STEAP3 (STEAP3 metalloreductase) in Equus caballus

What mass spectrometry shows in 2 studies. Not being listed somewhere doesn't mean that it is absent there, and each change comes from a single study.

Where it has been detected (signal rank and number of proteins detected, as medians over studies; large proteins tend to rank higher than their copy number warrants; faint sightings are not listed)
* deep digital flexor tendon [#1700 of 3900 (1 study)]
* superficial digital flexor tendon [#1900 of 4600 (1 study)]
* articular cartilage [#1700 of 3000 (1 study)]